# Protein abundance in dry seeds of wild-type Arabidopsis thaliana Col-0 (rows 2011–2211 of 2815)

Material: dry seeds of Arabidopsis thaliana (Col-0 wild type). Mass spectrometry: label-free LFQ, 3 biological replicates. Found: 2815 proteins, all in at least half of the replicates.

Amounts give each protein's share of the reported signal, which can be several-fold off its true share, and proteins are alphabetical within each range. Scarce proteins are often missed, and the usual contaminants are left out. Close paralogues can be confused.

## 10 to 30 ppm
4CL1 – 4-coumarate--CoA ligase 1 [Q42524]
AAC3 – ADP,ATP carrier protein 3, mitochondrial [O49447]
AAE15 – Long-chain-fatty-acid--[acyl-carrier-protein] ligase AEE15, chloroplastic [Q8W471]
AAE17 – Probable acyl-activating enzyme 17, peroxisomal [F4KBF3]
AATP2 – ADP,ATP carrier protein 2, chloroplastic [P92935]
ABA2 – Xanthoxin dehydrogenase [Q9C826]
ABCI6 – ABC transporter I family member 6, chloroplastic [Q9CAF5]
ABH1 – Nuclear cap-binding protein subunit 1 [Q9SIU2]
ACLA-2 – ATP-citrate synthase alpha chain protein 2 [O22718]
AHA11 – ATPase 11, plasma membrane-type [Q9LV11]
AHA2 – ATPase 2, plasma membrane-type [P19456]
AL5 – PHD finger protein ALFIN-LIKE 5 [Q5XEM9]
ALAAT2 – Alanine aminotransferase 2, mitochondrial [Q9LDV4]
ALPHAC-AD/ALPHA-ADR – AP-2 complex subunit alpha-2 [Q8LPK4]
ARID3 – AT-rich interactive domain-containing protein 3 [Q940Y3]
At1g04420 – Aldo/keto reducatase family protein [AT1G04420]
At1g07990 – Uncharacterized protein At1g07990 [AT1G07990]
At1g10310 – NADPH-dependent pterin aldehyde reductase [Q9SY73]
At1g11930 – Pyridoxal phosphate homeostasis protein [AT1G11930]
At1g16560 – Post-GPI attachment to proteins factor 3 [AT1G16560]
At1g29040 – 50S ribosomal protein L34 [AT1G29040]
AT1G31160 – HISTIDINE TRIAD NUCLEOTIDE-BINDING 2
At1g47840 – Hexokinase-like 1 protein [Q9FZG4]
At1g48610 – Putative DNA-binding protein At1g48610 [Q94AD1]
At1g51650 – ATP synthase subunit epsilon, mitochondrial [Q96253]
AT1G56050.1
At1g60970 – Coatomer subunit zeta-1 [Q940S5]
At1g61670 – Lung seven transmembrane receptor family protein [AT1G61670]
AT1G65540.3 – leucine zipper-EF-hand-containing transmembrane protein 2
At1g75040 – Pathogenesis-related protein 5 [P28493]
At1g77060 – Carboxyvinyl-carboxyphosphonate phosphorylmutase, chloroplastic [O49290]
At1g79990 – Coatomer subunit beta'-1 [Q9CAA0]
At2g03820 – Nonsense-Mediated mRNA Decay 3 [AT2G03820]
At2g20470 – non-specific serine/threonine protein kinase [AT2G20470]
AT2G21620 – RESPONSIVE TO DESICCATION 2
At2g22230 – 3-hydroxyacyl-[acyl-carrier-protein] dehydratase [AT2G22230]
At2g23820 – 5'-deoxynucleotidase [AT2G23820]
At2g28430 – At2g28430/T1B3.5 [AT2G28430]
At2g46140 – Desiccation-related protein At2g46140 [O82355]
At2g47970 – NPL4-like protein 2 [O82264]
At3g02420 – AT3g02420/F16B3_5 [AT3G02420]
At3g02740 – Peptidase A1 domain-containing protein [AT3G02740]
AT3G04710 – tetratricopeptide repeat 10
At3g08680 – Probable inactive receptor kinase At3g08680 [Q9C9Y8]
At3g18790 – (thale cress) hypothetical protein [AT3G18790]
AT3G61980.1 – Kazal-type Proteinase Inhibitor 1
At4g01410 – At4g01410 [AT4G01410]
At4g10430 – TMPIT-like protein [AT4G10430]
At4g14600 – Bet1-like protein At4g14600 [Q8VXX9]
AT4G15396.2 – cytochrome P450, family 702, subfamily A, polypeptide 6
At4g16180 – Uncharacterized protein [AT4G16180]
AT4G16450.2
At4g23500 – Pectin lyase-like superfamily protein [AT4G23500]
At4g26870 – Aspartate--tRNA ligase 1, cytoplasmic [Q8H104]
At5g04420 – Acyl-CoA-binding domain-containing protein [AT5G04420]
At5g07340 – Calnexin homolog 2 [Q38798]
At5g10160 – 3-hydroxyacyl-[acyl-carrier-protein] dehydratase [AT5G10160]
At5g10740 – Probable protein phosphatase 2C 69 [Q8LAY8]
At5g10950 – Tudor/PWWP/MBT superfamily protein [AT5G10950]
At5g11700 – Uncharacterized protein At5g11700 [AT5G11700]
At5g18420 – CCR4-NOT transcription complex subunit 11 [AT5G18420]
At5g20160 – H/ACA ribonucleoprotein complex subunit 2 [AT5G20160]
At5g27670 – Probable histone H2A.5 [Q94F49]
At5g28740 – Uncharacterized protein [AT5G28740]
At5g39130 – Germin-like protein subfamily 1 member 16 [Q9FIC8]
At5g41770 – Crooked neck protein, putative / cell cycle protein [AT5G41770]
At5g42720 – Beta-1,3-glucanase-like protein [AT5G42720]
AT5G43960.2
At5g44320 – Eukaryotic translation initiation factor 3 subunit D [AT5G44320]
At5g58100 – Transmembrane protein [AT5G58100]
At5g61220 – (thale cress) hypothetical protein [AT5G61220]
At5g61450 – P-loop containing nucleoside triphosphate hydrolases superfamily protein [AT5G61450]
At5g61820 – Stress up-regulated Nod 19 protein [AT5G61820]
At5g64270 – Nuclear protein-like [AT5G64270]
At5g65950 – Uncharacterized protein At5g65950 [AT5G65950]
ATO – Splicing factor SF3a60 homolog [Q9FG01]
B''ALPHA – Serine/threonine protein phosphatase 2A regulatory subunit B''alpha [Q9XGR4]
BCAT3 – Branched-chain-amino-acid aminotransferase 3, chloroplastic [Q9M401]
BGAL9 – Beta-galactosidase 9 [Q9SCV3]
BGLU15/BGLU14 – Beta-glucosidase 15 [O64879]
BOLA2 – Protein BOLA2 [Q9FIC3]
BRN1 – RNA-binding protein BRN1 [Q8LFS6]
BSK1 – Serine/threonine-protein kinase BSK1 [Q944A7]
BXL1 – Beta-D-xylosidase 1 [Q9FGY1]
CAD7 – Cinnamyl alcohol dehydrogenase 7 [Q02971]
CCD4 – Probable carotenoid cleavage dioxygenase 4, chloroplastic [O49675]
CCH – Copper transport protein CCH [O82089]
CIA1 – Protein CIA1 [O80990]
CLPB3 – Chaperone protein ClpB3, chloroplastic [Q9LF37]
CLPX1 – CLP protease regulatory subunit CLPX1, mitochondrial [Q9FK07]
CPK3 – Calcium-dependent protein kinase 3 [Q42479]
CPSF160 – Cleavage and polyadenylation specificity factor subunit 1 [Q9FGR0]
CSN5A – COP9 signalosome complex subunit 5a [Q8LAZ7]
CYP73A5 – Trans-cinnamate 4-monooxygenase [P92994]
D2HGDH – D-2-hydroxyglutarate dehydrogenase, mitochondrial [O23240]
DPL1 – Sphingosine-1-phosphate lyase [Q9C509]
DRM1 – Dormancy-associated protein 1 [B9DGG8]
DTX13 – Protein DETOXIFICATION 13 [Q94AL1]
EIF4E1 – Eukaryotic translation initiation factor 4E-1 [O23252]
ERDJ2A – DnaJ protein ERDJ2A [Q0WT48]
FAAH – Fatty acid amide hydrolase [Q7XJJ7]
FKBP12 – Peptidyl-prolyl cis-trans isomerase FKBP12 [Q8LGG0]
FTSH2 – ATP-dependent zinc metalloprotease FTSH 2, chloroplastic [O80860]
FYPP3/FYPP1 – Phytochrome-associated serine/threonine-protein phosphatase 3 [Q9LHE7]
GB210 – Nuclear pore complex protein GP210 [F4KHD8]
GEBPL – GLABROUS1 enhancer-binding protein-like [Q9SB42]
GER3 – Germin-like protein subfamily 3 member 3 [P94072]
GLP1 – Germin-like protein subfamily 3 member 1 [P94040]
GLTP1 – Glycolipid transfer protein 1 [O22797]
GPX2 – Probable glutathione peroxidase 2 [O04922]
GRV2 – DnaJ homolog subfamily C GRV2 [F4IVL6]
GRXS17 – Monothiol glutaredoxin-S17 [Q9ZPH2]
GSNAP – Gamma-soluble NSF attachment protein [Q9SPE5]
GSTF3 – Glutathione S-transferase F3 [Q9SLM6]
GSTU4 – Glutathione S-transferase U4 [Q9ZW27]
HIPL2 – HIPL2 protein [Q94F08]
HSP70-3 – Heat shock 70 kDa protein 3 [O65719]
IAR4 – Pyruvate dehydrogenase E1 component subunit alpha-2, mitochondrial [Q8H1Y0]
IMPA6 – Importin subunit alpha-6 [Q9FWY7]
IPS1 – Inositol-3-phosphate synthase isozyme 1 [P42801]
IPUT1 – Inositol phosphorylceramide glucuronosyltransferase 1 [Q8GWB7]
JAL4 – Jacalin-related lectin 4 [Q9LQ31]
KDSA1 – 2-dehydro-3-deoxyphosphooctonate aldolase 1 [Q9AV97]
LACS7 – Long chain acyl-CoA synthetase 7, peroxisomal [Q8LKS5]
LOX1 – Linoleate 9S-lipoxygenase 1 [Q06327]
LSM4 – Sm-like protein LSM4 [F4K4E3]
MCCB – Methylcrotonoyl-CoA carboxylase beta chain, mitochondrial [Q9LDD8]
MES16 – pFDCC methylesterase MES16 [O23512]
MES8 – Methylesterase 8 [O80475]
Mge2 – GrpE protein homolog 2, mitochondrial [Q8LB47]
MLP423 – MLP-like protein 423 [Q93VR4]
NAP1;1 – Nucleosome assembly protein 1;1 [Q9SZI2]
NPC3 – Non-specific phospholipase C3 [Q9SRQ6]
NPF8.3 – Protein NRT1/ PTR FAMILY 8.3 [P46032]
NPSN13/NPSN12 – Novel plant SNARE 13 [Q9LRP1]
NRPB2 – DNA-directed RNA polymerase II subunit 2 [P38420]
NRPB3 – DNA-directed RNA polymerases II, IV and V subunit 3 [Q39211]
NTRC – NADPH-dependent thioredoxin reductase 3 [O22229]
ORP3B/ORP3A – Oxysterol-binding protein-related protein 3B [Q9SR33]
OST3B – Probable dolichyl-diphosphooligosaccharide--protein glycosyltransferase subunit 3B [Q9SYB5]
PAB – Protein IN CHLOROPLAST ATPASE BIOGENESIS, chloroplastic [Q94JY0]
PAE1 – Pectin acetylesterase 1 [F4I107]
PAP26 – Bifunctional purple acid phosphatase 26 [Q949Y3]
PAP29 – Probable inactive purple acid phosphatase 29 [Q9FMK9]
PAPP5 – Serine/threonine-protein phosphatase 5 [Q84XU2]
PAS1 – Peptidyl-prolyl cis-trans isomerase PASTICCINO1 [Q7DMA9]
PCBER1 – Phenylcoumaran benzylic ether reductase 1 [Q9T030]
PDL2 – Pterin-4-alpha-carbinolamine dehydratase 2, mitochondrial [Q6QJ72]
PEP – RNA-binding KH domain-containing protein PEPPER [Q9SZH4]
PEX11C – Peroxisomal membrane protein 11C [Q9LQ73]
PEX11E – Peroxisomal membrane protein 11E [Q84JW1]
PFP-ALPHA2 – Pyrophosphate--fructose 6-phosphate 1-phosphotransferase subunit alpha 2 [Q9C9K3]
PIP2-1 – Aquaporin PIP2-1 [P43286]
PLDDELTA – Phospholipase D delta [Q9C5Y0]
PPT1 – Phosphoenolpyruvate/phosphate translocator 1, chloroplastic [Q8RXN3]
PRP8A/PRP8B – Pre-mRNA-processing-splicing factor 8A [Q9SSD2]
PTC52 – Protochlorophyllide-dependent translocon component 52, chloroplastic [Q8W496]
PTI11 – PTI1-like tyrosine-protein kinase 1 [Q8H1G6]
PUX8 – Plant UBX domain-containing protein 8 [F4JPR7]
RABA2A – Ras-related protein RABA2a [O04486]
RABA2C – Ras-related protein RABA2c [Q96283]
RANGAP1 – RAN GTPase-activating protein 1 [Q9LE82]
RER1 – Protein RETICULATA-RELATED 1, chloroplastic [Q9FGP9]
RPL15 – Large ribosomal subunit protein uL15c [P25873]
RPL17 – Large ribosomal subunit protein bL17c [Q9M385]
RPL18AC – Large ribosomal subunit protein eL20x [Q9LUD4]
RPL38A – Large ribosomal subunit protein eL38z/eL38y [O22860]
RPL4 – Large ribosomal subunit protein uL4c [O50061]
RPN2B – 26S proteasome non-ATPase regulatory subunit 1 homolog B [Q9MAT0]
RPS16-1 – Small ribosomal subunit protein bS16cy [O65686]
rps8 – Small ribosomal subunit protein uS8c [P56801]
RRA3 – Arabinosyltransferase RRA3 [Q9LN62]
SCAMP4 – Secretory carrier-associated membrane protein 4 [Q9C6X2]
SCPL26 – Serine carboxypeptidase-like 26 [Q9ZQQ0]
SCPL42 – Serine carboxypeptidase-like 42 [Q9FH05]
SEC10a – Exocyst complex component SEC10a [X5JA13]
SGR6 – Protein SHOOT GRAVITROPISM 6 [F4IP13]
SH3P1 – SH3 domain-containing protein 1 [Q9C865]
SKD1 – Protein SUPPRESSOR OF K(+) TRANSPORT GROWTH DEFECT 1 [Q9ZNT0]
SKS1 – Monocopper oxidase-like protein SKS1 [Q8VXX5]
SUN1 – SUN domain-containing protein 1 [Q9FF75]
SYP121 – Syntaxin-121 [Q9ZSD4]
TGG2 – Myrosinase 2 [Q9C5C2]
TIC22 – Protein TIC 22, chloroplastic [Q9SZB2]
TOM2A – Tobamovirus multiplication protein 2A [Q9C5W7]
TOR – Serine/threonine-protein kinase TOR [Q9FR53]
TPR4 – Topless-related protein 4 [Q27GK7]
TPT – Triose phosphate/phosphate translocator TPT, chloroplastic [Q9ZSR7]
TRN1 – Transportin-1 [Q8H0U4]
UBC35 – Ubiquitin-conjugating enzyme E2 35 [Q94A97]
UGT72D1 – UDP-glycosyltransferase 72D1 [Q9ZU72]
UGT78D1 – Flavonol-3-O-rhamnosyltransferase [Q9S9P6]
UMK3 – UMP-CMP kinase 3 [O04905]
UP3 – Stress-response A/B barrel domain-containing protein UP3 [Q9SIP1]
VDAC4 – Mitochondrial outer membrane protein porin 4 [Q9FKM2]
VHA-G2 – V-type proton ATPase subunit G2 [O82629]
VIK – Serine/threonine-protein kinase VIK [Q9XI87]
WHY1 – Single-stranded DNA-binding protein WHY1, chloroplastic [Q9M9S3]
WIN2 – Probable protein phosphatase 2C 59 [Q8RXV3]
XTH11 – Probable xyloglucan endotransglucosylase/hydrolase protein 11 [Q9SMP1]
Y14 – RNA-binding protein Y14 [F4I9J7]